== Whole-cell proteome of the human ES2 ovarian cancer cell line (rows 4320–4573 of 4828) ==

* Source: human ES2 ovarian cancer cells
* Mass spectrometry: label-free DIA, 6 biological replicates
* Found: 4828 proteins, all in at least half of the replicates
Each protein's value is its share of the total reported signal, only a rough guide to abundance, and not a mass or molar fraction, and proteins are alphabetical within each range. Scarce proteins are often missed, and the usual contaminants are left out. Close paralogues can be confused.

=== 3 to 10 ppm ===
AAR2 (Protein AAR2 homolog) [Q9Y312]; ABCB6 (ATP-binding cassette sub-family B member 6) [Q9NP58]; ABHD16A (Phosphatidylserine lipase ABHD16A) [O95870]; ABL2 (Tyrosine-protein kinase ABL2) [P42684]; ACTR5 (Actin-related protein 5) [Q9H9F9]; AEBP2 (Zinc finger protein AEBP2) [Q6ZN18]; AGAP3 (Arf-GAP with GTPase, ANK repeat and PH domain-containing protein 3) [Q96P47]; AGO3/AGO2/AGO1 (Protein argonaute-3) [Q9H9G7]; AKAP8 (A-kinase anchor protein 8) [O43823]; ALG2 (Alpha-1,3/1,6-mannosyltransferase ALG2) [Q9H553]; ANAPC5 (Anaphase-promoting complex subunit 5) [Q9UJX4]; ANKRD40 (Ankyrin repeat domain-containing protein 40) [Q6AI12]; ANO10 (Anoctamin-10) [Q9NW15]; AP4M1 (AP-4 complex subunit mu-1) [O00189]; ARHGAP10 (Rho GTPase-activating protein 10) [A1A4S6]; ARHGEF12 (Rho guanine nucleotide exchange factor 12) [Q9NZN5]; ARHGEF28 (Rho guanine nucleotide exchange factor 28) [Q8N1W1]; ARHGEF7 (Rho guanine nucleotide exchange factor 7) [Q14155]; ARID1B (AT-rich interactive domain-containing protein 1B) [Q8NFD5]; ATAD2 (ATPase family AAA domain-containing protein 2) [Q6PL18]; ATG13 (Autophagy-related protein 13) [O75143].
ATG2A (Autophagy-related protein 2 homolog A) [Q2TAZ0]; ATG4B (Cysteine protease ATG4B) [Q9Y4P1]; ATM (Serine-protein kinase ATM) [Q13315]; ATP11C (Phospholipid-transporting ATPase IG) [Q8NB49]; ATP13A3 (Polyamine-transporting ATPase 13A3) [Q9H7F0]; ATRX (Transcriptional regulator ATRX) [P46100]; BAZ2A (Bromodomain adjacent to zinc finger domain protein 2A) [Q9UIF9]; BCKDK (Branched-chain alpha-ketoacid dehydrogenase kinase) [O14874]; BET1L (BET1-like protein) [Q9NYM9]; BLOC1S3 (Biogenesis of lysosome-related organelles complex 1 subunit 3) [Q6QNY0]; BOD1L1 (Biorientation of chromosomes in cell division protein 1-like 1) [Q8NFC6]; C17orf75 (Protein Njmu-R1) [Q9HAS0]; C1orf122 (Uncharacterized protein C1orf122) [Q6ZSJ8]; C5orf24 (UPF0461 protein C5orf24) [Q7Z6I8]; CAMK2D (Calcium/calmodulin-dependent protein kinase type II subunit delta) [Q13557]; CAMSAP2 (Calmodulin-regulated spectrin-associated protein 2) [Q08AD1]; CAPN5 (Calpain-5) [O15484]; CCDC59 (Thyroid transcription factor 1-associated protein 26) [Q9P031]; CCDC9B (Coiled-coil domain-containing protein 9B) [Q6ZUT6]; CCNL1 (Cyclin-L1) [Q9UK58]; CD99L2 (CD99 antigen-like protein 2) [Q8TCZ2].
CDC42EP4 (Cdc42 effector protein 4) [Q9H3Q1]; CDK12 (Cyclin-dependent kinase 12) [Q9NYV4]; CENPV (Centromere protein V) [Q7Z7K6]; CEP44 (Centrosomal protein of 44 kDa) [Q9C0F1]; CEP78 (Centrosomal protein of 78 kDa) [Q5JTW2]; CETN2 (Centrin-2) [P41208]; CHMP2A (Charged multivesicular body protein 2a) [O43633]; CHMP6 (Charged multivesicular body protein 6) [Q96FZ7]; CIZ1 (Cip1-interacting zinc finger protein) [Q9ULV3]; CLN6 (Ceroid-lipofuscinosis neuronal protein 6) [Q9NWW5]; CMBL (Carboxymethylenebutenolidase homolog) [Q96DG6]; COG1 (Conserved oligomeric Golgi complex subunit 1) [Q8WTW3]; COG6 (Conserved oligomeric Golgi complex subunit 6) [Q9Y2V7]; COMMD1 (COMM domain-containing protein 1) [Q8N668]; COMMD7 (COMM domain-containing protein 7) [Q86VX2]; COX11 (Cytochrome c oxidase assembly protein COX11, mitochondrial) [Q9Y6N1]; CTDSPL2 (CTD small phosphatase-like protein 2) [Q05D32]; CWC22 (Pre-mRNA-splicing factor CWC22 homolog) [Q9HCG8]; DAXX (Death domain-associated protein 6) [Q9UER7]; DCAF6 (DDB1- and CUL4-associated factor 6) [Q58WW2]; DHRS1 (Dehydrogenase/reductase SDR family member 1) [Q96LJ7].
DHRS7B (Dehydrogenase/reductase SDR family member 7B) [Q6IAN0]; DHX40 (Probable ATP-dependent RNA helicase DHX40) [Q8IX18]; DIAPH3 (Protein diaphanous homolog 3) [Q9NSV4]; DNAJC21 (DnaJ homolog subfamily C member 21) [Q5F1R6]; DPYD (Dihydropyrimidine dehydrogenase [NADP(+)]) [Q12882]; DSCC1 (Sister chromatid cohesion protein DCC1) [Q9BVC3]; DUSP23 (Dual specificity protein phosphatase 23) [Q9BVJ7]; DYNC2LI1 (Cytoplasmic dynein 2 light intermediate chain 1) [Q8TCX1]; ECSIT (Evolutionarily conserved signaling intermediate in Toll pathway, mitochondrial) [Q9BQ95]; EDEM3 (ER degradation-enhancing alpha-mannosidase-like protein 3) [Q9BZQ6]; EHMT1 (Histone-lysine N-methyltransferase EHMT1) [Q9H9B1]; EPB41L5 (Band 4.1-like protein 5) [Q9HCM4]; EPM2AIP1 (EPM2A-interacting protein 1) [Q7L775]; FAM83D (Protein FAM83D) [Q9H4H8]; FARS2 (Phenylalanine--tRNA ligase, mitochondrial) [O95363]; FBXL8 (F-box/LRR-repeat protein 8) [Q96CD0]; FKBP15 (FK506-binding protein 15) [Q5T1M5]; FRA10AC1 (Protein FRA10AC1) [Q70Z53]; FSD1 (Fibronectin type III and SPRY domain-containing protein 1) [Q9BTV5]; GGCX (Vitamin K-dependent gamma-carboxylase) [P38435]; GINS1 (DNA replication complex GINS protein PSF1) [Q14691].
GIT2 (ARF GTPase-activating protein GIT2) [Q14161]; GOLPH3L (Golgi phosphoprotein 3-like) [Q9H4A5]; GPALPP1 (GPALPP motifs-containing protein 1) [Q8IXQ4]; GPC4 (Glypican-4) [O75487]; GPR89A/GPR89B (Golgi pH regulator A) [B7ZAQ6]; GSTT1 (Glutathione S-transferase theta-1) [P30711]; GTF2E2 (Transcription initiation factor IIE subunit beta) [P29084]; GTPBP6 (Putative GTP-binding protein 6) [O43824]; GXYLT1 (Glucoside xylosyltransferase 1) [Q4G148]; H1-0 (Histone H1.0) [P07305]; H1-1 (Histone H1.1) [Q02539]; HDHD3 (Haloacid dehalogenase-like hydrolase domain-containing protein 3) [Q9BSH5]; HEATR5A (HEAT repeat-containing protein 5A) [Q86XA9]; HEATR6 (HEAT repeat-containing protein 6) [Q6AI08]; HMBS (Porphobilinogen deaminase) [P08397]; HMOX1 (Heme oxygenase 1) [P09601]; HOXB4 (Homeobox protein Hox-B4) [P17483]; HPF1 (Histone PARylation factor 1) [Q9NWY4]; HUS1 (Checkpoint protein HUS1) [O60921]; IFRD1 (Interferon-related developmental regulator 1) [O00458]; INPP5K (Inositol polyphosphate 5-phosphatase K) [Q9BT40].
INTS4 (Integrator complex subunit 4) [Q96HW7]; INTS5 (Integrator complex subunit 5) [Q6P9B9]; INTS7 (Integrator complex subunit 7) [Q9NVH2]; IQGAP3 (Ras GTPase-activating-like protein IQGAP3) [Q86VI3]; ISCA1 (Iron-sulfur cluster assembly 1 homolog, mitochondrial) [Q9BUE6]; ITPK1 (Inositol-tetrakisphosphate 1-kinase) [Q13572]; JAM3 (Junctional adhesion molecule C) [Q9BX67]; KAT7 (Histone acetyltransferase KAT7) [O95251]; KHDRBS3 (KH domain-containing, RNA-binding, signal transduction-associated protein 3) [O75525]; KIAA2013 (Uncharacterized protein KIAA2013) [Q8IYS2]; KIF1B (Kinesin-like protein KIF1B) [O60333]; KIF20A (Kinesin-like protein KIF20A) [O95235]; KLHDC4 (Kelch domain-containing protein 4) [Q8TBB5]; KLHL13 (Kelch-like protein 13) [Q9P2N7]; KRAS (GTPase KRas) [P01116]; L2HGDH (L-2-hydroxyglutarate dehydrogenase, mitochondrial) [Q9H9P8]; LAMA2 (Laminin subunit alpha-2) [P24043]; LMAN2L (VIP36-like protein) [Q9H0V9]; LPGAT1 (Acyl-CoA:lysophosphatidylglycerol acyltransferase 1) [Q92604]; LRP10 (Low-density lipoprotein receptor-related protein 10) [Q7Z4F1]; LYPLA2 (Acyl-protein thioesterase 2) [O95372].
MAN1A2 (Mannosyl-oligosaccharide 1,2-alpha-mannosidase IB) [O60476]; MAP3K9 (Mitogen-activated protein kinase kinase kinase 9) [P80192]; MAP4K3 (Mitogen-activated protein kinase kinase kinase kinase 3) [Q8IVH8]; MBD1 (Methyl-CpG-binding domain protein 1) [Q9UIS9]; MED21 (Mediator of RNA polymerase II transcription subunit 21) [Q13503]; METTL16 (RNA N(6)-adenosine-methyltransferase METTL16) [Q86W50]; MFSD10 (Major facilitator superfamily domain-containing protein 10) [Q14728]; MICAL1 ([F-actin]-monooxygenase MICAL1) [Q8TDZ2]; MICALL1 (MICAL-like protein 1) [Q8N3F8]; MKLN1 (Muskelin) [Q9UL63]; MLPH (Melanophilin) [Q9BV36]; MLST8 (Target of rapamycin complex subunit LST8) [Q9BVC4]; MRPL32 (Large ribosomal subunit protein bL32m) [Q9BYC8]; MRPS18C (Small ribosomal subunit protein bS18m) [Q9Y3D5]; MYO5B (Unconventional myosin-Vb) [Q9ULV0]; MYPN (Myopalladin) [Q86TC9]; NABP2 (SOSS complex subunit B1) [Q9BQ15]; NAT14 (Probable N-acetyltransferase 14) [Q8WUY8]; NDUFB6 (NADH dehydrogenase [ubiquinone] 1 beta subcomplex subunit 6) [O95139]; NFIC (Nuclear factor 1 C-type) [P08651]; NOM1 (Nucleolar MIF4G domain-containing protein 1) [Q5C9Z4].
NUCKS1 (Nuclear ubiquitous casein and cyclin-dependent kinase substrate 1) [Q9H1E3]; NUMBL (Numb-like protein) [Q9Y6R0]; NUP42 (Nucleoporin NUP42) [O15504]; OARD1 (ADP-ribose glycohydrolase OARD1) [Q9Y530]; OAS3 (2'-5'-oligoadenylate synthase 3) [Q9Y6K5]; OTUD4 (OTU domain-containing protein 4) [Q01804]; PANK2 (Pantothenate kinase 2, mitochondrial) [Q9BZ23]; PARP2 (Poly [ADP-ribose] polymerase 2) [Q9UGN5]; PAWR (PRKC apoptosis WT1 regulator protein) [Q96IZ0]; PCDH7 (Protocadherin-7) [O60245]; PDE4DIP (Myomegalin) [Q5VU43]; PEG10 (Retrotransposon-derived protein PEG10) [Q86TG7]; PGGT1B (Geranylgeranyl transferase type-1 subunit beta) [P53609]; PHC3 (Polyhomeotic-like protein 3) [Q8NDX5]; PHF3 (PHD finger protein 3) [Q92576]; PIK3CB (Phosphatidylinositol 4,5-bisphosphate 3-kinase catalytic subunit beta isoform) [P42338]; PIK3R2 (Phosphatidylinositol 3-kinase regulatory subunit beta) [O00459]; PIP4K2B (Phosphatidylinositol 5-phosphate 4-kinase type-2 beta) [P78356]; PRAME (Melanoma antigen preferentially expressed in tumors) [P78395]; PRORP (Mitochondrial ribonuclease P catalytic subunit) [O15091]; PRRC2B (Protein PRRC2B) [Q5JSZ5].
PTPN13 (Tyrosine-protein phosphatase non-receptor type 13) [Q12923]; PYGO2 (Pygopus homolog 2) [Q9BRQ0]; RAB11FIP5 (Rab11 family-interacting protein 5) [Q9BXF6]; RAB24 (Ras-related protein Rab-24) [Q969Q5]; RAB31 (Ras-related protein Rab-31) [Q13636]; RAB8B (Ras-related protein Rab-8B) [Q92930]; RASAL2 (Ras GTPase-activating protein nGAP) [Q9UJF2]; RBL1 (Retinoblastoma-like protein 1) [P28749]; RBM19 (Probable RNA-binding protein 19) [Q9Y4C8]; RBM5 (RNA-binding protein 5) [P52756]; RBMX2 (RNA-binding motif protein, X-linked 2) [Q9Y388]; RBSN (Rabenosyn-5) [Q9H1K0]; RFX1 (MHC class II regulatory factor RFX1) [P22670]; RIOK2 (Serine/threonine-protein kinase RIO2) [Q9BVS4]; RIOK3 (Serine/threonine-protein kinase RIO3) [O14730]; RNF7 (RING-box protein 2) [Q9UBF6]; RRM2B (Ribonucleoside-diphosphate reductase subunit M2 B) [Q7LG56]; RSRC2 (Arginine/serine-rich coiled-coil protein 2) [Q7L4I2]; RTN1 (Reticulon-1) [Q16799]; RYBP (RING1 and YY1-binding protein) [Q8N488]; SARM1 (NAD(+) hydrolase SARM1) [Q6SZW1].
SCAMP2 (Secretory carrier-associated membrane protein 2) [O15127]; SCYL2 (SCY1-like protein 2) [Q6P3W7]; SELENOS (Selenoprotein S) [Q9BQE4]; SH3BP2 (SH3 domain-binding protein 2) [P78314]; SMG7 (Nonsense-mediated mRNA decay factor SMG7) [Q92540]; SNIP1 (Smad nuclear-interacting protein 1) [Q8TAD8]; SNX8 (Sorting nexin-8) [Q9Y5X2]; SSNA1 (Microtubule nucleation factor SSNA1) [O43805]; STIM1 (Stromal interaction molecule 1) [Q13586]; STK38 (Serine/threonine-protein kinase 38) [Q15208]; STRIP1 (Striatin-interacting protein 1) [Q5VSL9]; TAB2 (TGF-beta-activated kinase 1 and MAP3K7-binding protein 2) [Q9NYJ8]; TAF6 (Transcription initiation factor TFIID subunit 6) [P49848]; TAF8 (Transcription initiation factor TFIID subunit 8) [Q7Z7C8]; TANC1 (Protein TANC1) [Q9C0D5]; TBC1D10B (TBC1 domain family member 10B) [Q4KMP7]; TBC1D17 (TBC1 domain family member 17) [Q9HA65]; TBC1D24 (TBC1 domain family member 24) [Q9ULP9]; TBC1D2B (TBC1 domain family member 2B) [Q9UPU7]; TGFBI (Transforming growth factor-beta-induced protein ig-h3) [Q15582]; THADA (tRNA (32-2'-O)-methyltransferase regulator THADA) [Q6YHU6].
THOC7 (THO complex subunit 7) [Q6I9Y2]; TLE3 (Transducin-like enhancer protein 3) [Q04726]; TMEM14C (Transmembrane protein 14C) [Q9P0S9]; TMEM209 (Transmembrane protein 209) [Q96SK2]; TMEM259 (Membralin) [Q4ZIN3]; TMEM87A (Transmembrane protein 87A) [Q8NBN3]; TOR4A (Torsin-4A) [Q9NXH8]; TRAFD1 (TRAF-type zinc finger domain-containing protein 1) [O14545]; TRAPPC11 (Trafficking protein particle complex subunit 11) [Q7Z392]; TRMT61B (tRNA (adenine(58)-N(1))-methyltransferase, mitochondrial) [Q9BVS5]; TRPC4AP (Short transient receptor potential channel 4-associated protein) [Q8TEL6]; TSC22D4 (TSC22 domain family protein 4) [Q9Y3Q8]; TSEN15 (tRNA-splicing endonuclease subunit Sen15) [Q8WW01]; TSSC4 (U5 small nuclear ribonucleoprotein TSSC4) [Q9Y5U2]; TTC17 (Tetratricopeptide repeat protein 17) [Q96AE7]; TUT4 (Terminal uridylyltransferase 4) [Q5TAX3]; UBAC2 (Ubiquitin-associated domain-containing protein 2) [Q8NBM4]; UBASH3A (Ubiquitin-associated and SH3 domain-containing protein A) [P57075]; UBE2J1 (Ubiquitin-conjugating enzyme E2 J1) [Q9Y385]; UBIAD1 (UbiA prenyltransferase domain-containing protein 1) [Q9Y5Z9]; UQCRH (Cytochrome b-c1 complex subunit 6, mitochondrial) [P07919].
USP28 (Ubiquitin carboxyl-terminal hydrolase 28) [Q96RU2]; USP32 (Ubiquitin carboxyl-terminal hydrolase 32) [Q8NFA0]; VPS26C (Vacuolar protein sorting-associated protein 26C) [O14972]; VPS33B (Vacuolar protein sorting-associated protein 33B) [Q9H267]; VPS50 (Syndetin) [Q96JG6]; VTI1B (Vesicle transport through interaction with t-SNAREs homolog 1B) [Q9UEU0]; WAC (WW domain-containing adapter protein with coiled-coil) [Q9BTA9]; WASHC3 (WASH complex subunit 3) [Q9Y3C0]; WDR41 (WD repeat-containing protein 41) [Q9HAD4]; WDR89 (WD repeat-containing protein 89) [Q96FK6]; WDR91 (WD repeat-containing protein 91) [A4D1P6]; WIZ (Protein Wiz) [O95785]; XPC (DNA repair protein complementing XP-C cells) [Q01831]; YEATS4 (YEATS domain-containing protein 4) [O95619]; ZBTB21 (Zinc finger and BTB domain-containing protein 21) [Q9ULJ3]; ZC3H13 (Zinc finger CCCH domain-containing protein 13) [Q5T200]; ZFAND1 (AN1-type zinc finger protein 1) [Q8TCF1]; ZFP36L2 (mRNA decay activator protein ZFP36L2) [P47974]; ZGPAT (Zinc finger CCCH-type with G patch domain-containing protein) [Q8N5A5]; ZMYM3 (Zinc finger MYM-type protein 3) [Q14202]; ZNF217 (Zinc finger protein 217) [O75362].
ZNF687 (Zinc finger protein 687) [Q8N1G0]; ZNF800 (Zinc finger protein 800) [Q2TB10].